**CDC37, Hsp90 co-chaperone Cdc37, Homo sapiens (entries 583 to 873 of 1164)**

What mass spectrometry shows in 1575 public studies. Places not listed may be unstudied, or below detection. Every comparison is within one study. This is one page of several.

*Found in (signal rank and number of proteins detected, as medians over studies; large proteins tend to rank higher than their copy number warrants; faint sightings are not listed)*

  C1R cells  #620 of 2200 (1 study)
  PeTa cells  #800 of 3700 (1 study)
  PNT1A cells  #960 of 5300 (1 study)
  iPSC-derived neurons  #1100 of 6800 (6 studies, 300 to 4200)
  medulloblastoma tumor  #1200 of 8300 (1 study)
  iPSC-derived myoblasts  #1000 of 5700 (1 study)
  monocytes (Homo sapiens with Zika virus)  #710 of 2800 (1 study)
  red blood cells  #380 of 840 (3 studies, 370 to 600)
  ovarian carcinoma  #880 of 4400 (1 study)
  naive T cells  #980 of 5400 (1 study)
  H4 neuroglioma cells  #790 of 3500 (1 study)
  pancreatic tumor  #950 of 5100 (4 studies, 610 to 1200)
  K029A cells  #1100 of 6600 (1 study)
  enteroids  #1100 of 6300 (1 study)
  primary hepatocytes  #940 of 4900 (3 studies, 930 to 1100)
  frontal lobe  #730 of 3000 (1 study)
  iPSC-derived retinal pigment epithelium  #1200 of 7600 (1 study)
  occipital cortex  #840 of 3800 (1 study)
  H4 cells  #970 of 5100 (1 study)
  sperm  #780 of 3300 (8 studies, middle half 710 to 910)
  left atrium  #990 of 5300 (1 study)
  brainstem  #860 of 4000 (1 study)
  synovial membrane  #1100 of 7000 (1 study)
  glioblastoma tumor  #760 of 3100 (1 study)
  colon organoids  #790 of 3300 (3 studies, 380 to 1600)
  LGG275 astrocytoma cells  #1000 of 5300 (1 study)
  iPSC-derived midbrain progenitor cells  #1100 of 6700 (1 study)
  SU-DIPGXIII cells  #710 of 2600 (1 study)
  HCA2 fibroblasts  #610 of 2000 (1 study)
  BJ fibroblasts  #690 of 2500 (1 study)
  skin  #810 of 3400 (11 studies, middle half 660 to 1200)
  prostate cancer organoids  #1200 of 7100 (1 study)
  infrarenal aorta  #670 of 2300 (1 study)
  bronchoalveolar lavage fluid (Homo sapiens with Severe acute respiratory syndrome coronavirus 2)  #380 of 720 (1 study)
  iPSC-derived cortical neurons  #1000 of 5500 (2 studies, 870 to 1200)
  C3A cells  #820 of 3400 (1 study)
  cerebral thrombus  #320 of 530 (1 study)
  interventricular septum  #1000 of 5400 (1 study)
  left ventricle  #1000 of 5000 (5 studies, 770 to 1200)
  colon mucosa  #860 of 3700 (4 studies, 680 to 2100)
  blood neutrophils  #830 of 3500 (10 studies, middle half 550 to 1400)
  HPAC cells  #660 of 2200 (2 studies)
  blood serum  #520 of 1300 (1 study)
  decidua  #620 of 1900 (1 study)
  A549-hACE2 cells (Homo sapiens with Severe acute respiratory syndrome coronavirus 2)  #1200 of 6700 (1 study)
  HSMM-C3 cells  #920 of 4100 (1 study)
  lung  #790 of 3100 (11 studies, middle half 630 to 890)
  substantia nigra  #1000 of 4800 (3 studies, 720 to 1100)
  kidney organoids  #890 of 3800 (2 studies, 720 to 1100)
  HFF-1 cells (Homo sapiens with Human betaherpesvirus 5)  #1000 of 5100 (1 study)
  exocrine pancreas  #1100 of 5800 (2 studies, 730 to 1500)
  gastric tumor tissue immune cells  #580 of 1600 (1 study)
  right ventricle myocardium  #740 of 2600 (1 study)
  Caco-2 cells  #980 of 4500 (7 studies, 390 to 1600)
  breast  #740 of 2600 (5 studies, 490 to 1400)
  RMG-1 cells  #740 of 2500 (1 study)
  NUGC cells  #690 of 2200 (1 study)
  HFFF-TERT fibroblasts (Homo sapiens with human cytomegalovirus)  #1100 of 5800 (1 study)
  HCCLM3 cells  #1100 of 5800 (1 study)
  thyroid gland  #930 of 4000 (3 studies, 750 to 1600)
  iPSC-derived cardiomyocytes  #1000 of 4600 (8 studies, middle half 890 to 1200)
  H1944 cells  #760 of 2700 (1 study)
  granulosa cells  #940 of 4000 (4 studies, 730 to 1100)
  Capan-2 cells  #730 of 2400 (3 studies, 710 to 1300)
  H292 cells  #610 of 1700 (1 study)
  iPSC-derived astrocytes  #1200 of 6800 (4 studies, 270 to 2200)
  medulla oblongata  #810 of 2900 (1 study)
  epidermis  #650 of 1900 (3 studies, 480 to 900)
  RH36 cells  #980 of 4300 (1 study)
  ABC-1 cells  #870 of 3300 (1 study)
  bladder cancer cell lines  #1100 of 4900 (1 study)
  brainstem organoids  #830 of 3000 (1 study)
  hippocampal graft (Homo sapiens with Mus musculus)  #1300 of 7600 (1 study)
  BPH1 cells  #600 of 1600 (1 study)
  foreskin fibroblasts  #830 of 3000 (3 studies, 320 to 940)
  hepatic stellate cells  #1200 of 6400 (1 study)
  A549-hACE2 cells  #1200 of 6700 (1 study)
  breast cell lines  #740 of 2300 (1 study)
  esophageal epithelium  #760 of 2500 (1 study)
  C-33 A cells  #560 of 1400 (1 study)
  prostate  #770 of 2500 (3 studies, 430 to 1700)
  tonsil  #920 of 3600 (2 studies, 900 to 940)
  WaGa cells (Homo sapiens with Merkel cell polyomavirus)  #1000 of 4200 (1 study)
  high-grade glioma  #910 of 3500 (2 studies, 810 to 1000)
  mitral valve  #840 of 3000 (1 study)
  Caki-2 cells  #710 of 2100 (2 studies, 600 to 810)
  temporal lobe  #950 of 3800 (1 study)
  SU.86.86 cells  #1400 of 7900 (1 study)
  ERα-CALUX cells  #1100 of 4700 (1 study)
  liver microtissues  #560 of 1300 (1 study)
  tear fluid  #810 of 2700 (6 studies, 560 to 980)
  placenta  #620 of 1600 (3 studies, 420 to 740)
  myospheres  #770 of 2500 (1 study)
  A549 cells (Homo sapiens with Human adenovirus C serotype 5)  #1200 of 5600 (1 study)
  VCaP cells  #1200 of 6300 (2 studies, 1100 to 1400)
  peripheral blood leukocytes  #1000 of 4100 (1 study)
  CFPAC-1 cells  #730 of 2200 (2 studies, 700 to 770)
  KURAMOCHI cells  #1100 of 5100 (1 study)
  intestinal organoid monolayers (Homo sapiens with microbial community)  #1300 of 6300 (1 study)
  skin tumor  #1300 of 6500 (1 study)
  meningioma  #630 of 1600 (2 studies, 490 to 770)
  brain  #1100 of 4500 (4 studies, 260 to 1600)
  skeletal muscle  #750 of 2300 (14 studies, middle half 680 to 830)
  A549 cells (Homo sapiens with Influenza B virus)  #1200 of 5300 (1 study)
  anus  #800 of 2600 (1 study)
  pelvis  #1200 of 5400 (1 study)
  prostate tumor xenograft  #620 of 1500 (1 study)
  drain fluid  #610 of 1500 (1 study)
  anterior lens capsule  #1200 of 5500 (1 study)
  macrophages  #960 of 3600 (2 studies, 910 to 1000)
  epidermal keratinocytes  #870 of 2900 (3 studies, 670 to 900)
  Huh7 cells (Homo sapiens with Dengue virus)  #680 of 1800 (1 study)
  stratum corneum  #950 of 3500 (1 study)
  Patu-T cells  #840 of 2800 (1 study)
  circulating osteoprogenitor cells  #860 of 2900 (1 study)
  chorionic villus  #420 of 680 (1 study)
  white matter  #900 of 3100 (4 studies, 790 to 1100)
  heart left ventricle  #900 of 3100 (5 studies, 590 to 1100)
  patient-derived glioblastoma cells  #1000 of 4100 (1 study)
  lentoid bodies  #1500 of 8700 (1 study)
  UMRC-2 cells  #800 of 2400 (1 study)
  CuFi-5 cells  #980 of 3700 (1 study)
  motor cortex  #900 of 3000 (1 study)
  prostate tumor orthograft (Homo sapiens with Mus musculus)  #880 of 3000 (1 study)
  kidney cortex  #1100 of 4600 (2 studies, 900 to 1300)
  Huh7 cells (Homo sapiens with MERS coronavirus)  #1400 of 6900 (1 study)
  ileum  #980 of 3500 (1 study)
  umbilical cord blood  #770 of 2200 (1 study)
  kidney tubulointerstitium  #1400 of 6800 (1 study)
  sonicate fluid  #710 of 1900 (2 studies, 630 to 800)
  NCI-H660 cells  #1600 of 9500 (1 study)
  left ventricle myocardium  #690 of 1700 (2 studies, 500 to 870)
  menstrual blood-derived mesenchymal stem cells  #590 of 1300 (1 study)
  duodenum  #600 of 1300 (2 studies, 470 to 730)
  proximal tubular epithelial cells  #1300 of 6400 (1 study)
  skull  #1100 of 4200 (2 studies, 900 to 1300)
  UM-UC-3 cells  #1100 of 4100 (2 studies, 660 to 1500)
  Tig120 fibroblasts  #980 of 3500 (1 study)
  stem cell-derived islets  #1100 of 4700 (1 study)
  carotid atherosclerotic plaque  #920 of 3000 (2 studies, 760 to 1100)
  subcutaneous adipose tissue  #930 of 3100 (4 studies, 590 to 2100)
  intermediate monocytes  #1100 of 4100 (1 study)
  soleus muscle  #1200 of 4700 (2 studies, 450 to 1800)
  myocardium  #900 of 2800 (1 study)
  NCI-H929 cells  #1600 of 8500 (1 study)
  ocular surface  #680 of 1600 (1 study)
  parietal cortex  #1000 of 3700 (1 study)
  Hs68 cells  #580 of 1200 (1 study)
  intestinal epithelial cell monolayers  #1300 of 5500 (1 study)
  exocrine pancreas parenchyma  #860 of 2500 (1 study)
  pancreatic stroma  #780 of 2000 (1 study)
  limbal epithelial stem cells  #1100 of 4100 (1 study)
  lung alveoli  #730 of 1700 (1 study)
  bile duct  #1200 of 4600 (1 study)
  OV231 cells  #1500 of 7200 (1 study)
  distal colon  #700 of 1600 (1 study)
  pancreatic ductal adenocarcinoma xenograft (Homo sapiens with Mus musculus)  #940 of 2800 (1 study)
  lymph node  #800 of 2000 (1 study)
  BT40 cells  #1200 of 4600 (1 study)
  fibroblastic foci  #790 of 2000 (2 studies, 750 to 830)
  epithelium overlying fibroblastic foci  #900 of 2500 (1 study)
  left atrial appendage  #840 of 2200 (1 study)
  RT-112 cells  #910 of 2600 (2 studies, 260 to 1600)
  mature scar  #690 of 1400 (1 study)
  triple-negative breast cancer cells  #870 of 2300 (1 study)
  iPSC-derived cardioids  #1200 of 4600 (1 study)
  MKL-1 cells (Homo sapiens with Merkel cell polyomavirus)  #1100 of 3900 (1 study)
  type 1 skeletal muscle fibers  #800 of 1900 (1 study)
  pancreatic tumor epithelium  #1000 of 3200 (1 study)
  placental villi (Homo sapiens with Zika virus)  #1000 of 3200 (1 study)
  infected red blood cells (Plasmodium falciparum with Homo sapiens)  #800 of 1900 (1 study)
  femoral artery  #1100 of 3600 (1 study)
  rectal cancer  #1200 of 4000 (1 study)
  skeletal muscle fibers  #920 of 2400 (4 studies, 740 to 2000)
  adipose tissue mast cells  #1000 of 3000 (1 study)
  jejunal enteroids  #1500 of 6700 (1 study)
  lung airway cells  #720 of 1500 (1 study)
  oocytes  #820 of 1900 (1 study)
  SiHa cells  #710 of 1400 (1 study)
  placental villi  #1100 of 3200 (1 study)
  proximal colon  #740 of 1600 (1 study)
  IMR-32 cells  #1100 of 3200 (1 study)
  nasal epithelium ALI culture  #1200 of 4300 (1 study)
  oral squamous cell carcinoma tissue  #780 of 1700 (1 study)
  skin mast cells  #1000 of 2900 (1 study)
  glomerulus  #820 of 1900 (3 studies, 710 to 1300)
  olfactory bulb  #1100 of 3000 (2 studies, 980 to 1100)
  cortical neurons  #890 of 2200 (1 study)
  pluripotent stem cell-derived neurons  #1200 of 4100 (1 study)
  EBC-1 cells  #1400 of 5000 (2 studies, 780 to 1900)
  cancer cell lines  #1600 of 6900 (2 studies, 710 to 2500)
  kidney  #1100 of 3200 (7 studies, 700 to 1900)
  differentiated SH-SY5Y cells  #700 of 1300 (1 study)
  cervical squamous cell carcinoma cells  #1500 of 6300 (1 study)
  liver  #1300 of 4700 (21 studies, middle half 1100 to 1900)
  type 2 skeletal muscle fibers  #850 of 1900 (1 study)
  gastric tumor tissue  #750 of 1500 (1 study)
  iPSC-derived cardiac cells  #1600 of 6800 (1 study)
  amnion  #900 of 2100 (1 study)
  HepaRG cells  #930 of 2200 (3 studies, 840 to 940)
  paraganglioma  #1200 of 3500 (1 study)
  cerebellar cortex  #770 of 1500 (1 study)
  CHLA-266 cells  #1000 of 2700 (1 study)
  muscle-tendon tissue  #1100 of 3000 (1 study)
  pancreatic β-like cell spheroids  #970 of 2400 (1 study)
  epiretinal membrane  #680 of 1200 (1 study)
  BT12 cells  #970 of 2400 (1 study)
  alveolar type 2 epithelial cells  #1000 of 2600 (1 study)
  NCH82 cells  #1000 of 2600 (1 study)
  nasal epithelium ALI culture (Homo sapiens with Severe acute respiratory syndrome coronavirus 2)  #1300 of 4300 (1 study)
  ovary  #1200 of 3600 (2 studies, 950 to 1500)
  adipocytes  #1200 of 3700 (2 studies, 1100 to 1400)
  N/TERT-1 keratinocytes  #1700 of 6900 (1 study)
  HFE145 cells  #1000 of 2400 (1 study)
  gingival crevicular fluid (Homo sapiens with microbial community)  #1000 of 2500 (1 study)
  seminal vesicle  #880 of 1800 (1 study)
  brown adipocytes  #1100 of 3100 (1 study)
  cultured adipocytes  #1600 of 6000 (1 study)
  Purkinje cells  #1200 of 3400 (1 study)
  gastric tumor stroma  #820 of 1500 (1 study)
  nasal secretions  #780 of 1400 (1 study)
  MKN45 cells  #1000 of 2400 (1 study)
  heart  #1100 of 2800 (5 studies, 290 to 1300)
  neuroepithelial stem cells  #1200 of 3200 (1 study)
  hepatocyte-like cells  #1200 of 3300 (1 study)
  iPSC-derived neural stem cells (Homo sapiens with Dengue virus)  #820 of 1500 (1 study)
  pancreatic islets  #1500 of 4700 (3 studies, 1400 to 2000)
  pancreatic tumor stroma  #940 of 1900 (1 study)
  nasal mucosa  #1400 of 4000 (1 study)
  hepatic progenitor cells  #1300 of 3400 (1 study)
  iPSC-derived neural stem cells  #840 of 1500 (1 study)
  MDA-MB-231-LM2 cells  #1600 of 5600 (1 study)
  surgical drain fluid  #900 of 1700 (1 study)
  carotid artery  #1000 of 2200 (1 study)
  SW1710 cells  #1100 of 2500 (1 study)
  ileal surface epithelium  #730 of 1100 (1 study)
  jejunal mucosa  #1800 of 6400 (1 study)
  iPSC-derived midbrain dopaminergic neurons  #1800 of 6800 (2 studies, 670 to 3000)
  adrenal medulla  #1100 of 2400 (1 study)
  3D bone model  #1300 of 3300 (1 study)
  meninges  #1200 of 2800 (2 studies)
  pancreas  #1400 of 3600 (6 studies, 830 to 1600)
  visceral adipose tissue  #1100 of 2300 (3 studies, 640 to 1700)
  sputum  #1000 of 1900 (2 studies, 840 to 1200)
  ReN-derived astrocytes  #1100 of 2300 (1 study)
  hepatocyte spheroids  #1300 of 3200 (3 studies, 1200 to 1600)
  amniotic fluid cells  #1200 of 2700 (1 study)
  craniopharyngioma  #1700 of 5300 (1 study)
  occipital artery  #1500 of 4200 (1 study)
  dermal interstitial fluid  #840 of 1300 (1 study)
  SF188 cells  #1200 of 2800 (1 study)
  thrombus  #1100 of 2300 (1 study)
  iPSC-derived neural stem cells (Homo sapiens with Zika virus)  #920 of 1500 (1 study)
  glioblastoma primary cells  #1300 of 3200 (1 study)
  diffuse intrinsic pontine glioma cells  #1200 of 2600 (1 study)
  terminal ileum  #940 of 1500 (1 study)
  right atrial appendage  #1500 of 3900 (1 study)
  HBLAK cells  #1200 of 2400 (1 study)
  ventricular zone  #1300 of 2600 (1 study)
  skull bone marrow  #1600 of 4300 (1 study)
  mural thrombus  #1000 of 1700 (1 study)
  NUGC-4 cells  #1200 of 2300 (1 study)
  aortic valve  #1500 of 3800 (1 study)
  pelvis bone marrow  #1800 of 5500 (1 study)
  iPSC-derived podocytes  #1500 of 3400 (1 study)
  RERF-LC-KJ cells  #1400 of 3300 (1 study)
  thyroid  #1100 of 1900 (1 study)
  temporal artery  #1700 of 4200 (1 study)
  adrenal gland  #2100 of 6300 (3 studies, 1200 to 2200)
  hepatocytes  #1600 of 3500 (7 studies, 1400 to 2200)
  NCI-H292 cells  #1200 of 2000 (1 study)
  metastatic tumor  #1200 of 2100 (1 study)
  organotypic epidermis  #2200 of 6700 (1 study)
  trigeminal ganglion  #1300 of 2300 (1 study)
  intestine  #1200 of 2200 (1 study)
  pheochromocytoma cells  #1600 of 3600 (1 study)
  fibroblasts (Homo sapiens with Human betaherpesvirus 5)  #2300 of 6900 (1 study)
  cortical plate  #1400 of 2600 (1 study)
  dermis  #1400 of 2500 (2 studies)
  VM-Cub-1 cells  #1400 of 2400 (1 study)
  iris  #1500 of 2800 (1 study)
  HFF cells infected with parasites (Toxoplasma gondii with Homo sapiens)  #1900 of 4000 (1 study)
  jejunal enterocytes  #2400 of 6200 (1 study)
  cardiac microtissue  #1700 of 3300 (1 study)
  induced hepatocytes  #2300 of 5900 (1 study)
  1411H cells  #1400 of 2100 (1 study)
  mammary xenograft tumor (Homo sapiens with Mus musculus)  #2800 of 8100 (1 study)
  small airway  #1600 of 2600 (1 study)
  urine  #1600 of 2300 (1 study)
  vertebra bone marrow  #2600 of 5400 (1 study)
  differentiated neurons  #2100 of 3200 (1 study)